== Plasmodium falciparum PF3D7_1215900 – Serpentine receptor, putative ==

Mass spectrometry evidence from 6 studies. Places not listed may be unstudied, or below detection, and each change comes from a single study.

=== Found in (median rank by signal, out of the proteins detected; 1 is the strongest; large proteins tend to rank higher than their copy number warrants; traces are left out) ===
- gametocytes — no. 650 of 4300 (1 study)
- stage V gametocytes — no. 630 of 2300 (1 study)
- asexual blood stage (Plasmodium falciparum with Homo sapiens) — no. 1200 of 5900 (1 study)
- cultured cells — no. 950 of 3800 (2 studies, 720 to 1200)
- cultured cells (Plasmodium falciparum with Homo sapiens) — no. 1100 of 2500 (1 study)

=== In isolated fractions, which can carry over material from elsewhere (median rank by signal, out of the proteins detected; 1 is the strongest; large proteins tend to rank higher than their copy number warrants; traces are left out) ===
- gametocytes, 45-60% sucrose fraction — no. 300 of 1700 (1 study)
- gametocytes, 35-45% sucrose fraction — no. 320 of 1700 (1 study)
- gametocytes, 25-35% sucrose fraction — no. 420 of 1600 (1 study)